Os01g0750800 protein (Os01g0750800), Oryza sativa

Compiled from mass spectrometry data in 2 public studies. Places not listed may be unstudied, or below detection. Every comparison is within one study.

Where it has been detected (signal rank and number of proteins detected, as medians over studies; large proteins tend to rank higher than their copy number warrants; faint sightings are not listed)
* seed: #2200 of 6000 (1 study)
* leaf: #2600 of 7700 (2 studies, 1100 to 4200)

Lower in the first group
* 150 mM NaCl (12 h) vs untreated — leaves of two-week-old hydroponically grown rice plants — 1.5-fold (n=3)

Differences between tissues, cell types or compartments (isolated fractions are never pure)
* seed vs leaf — Oryza sativa — 2.3-fold higher (n=3)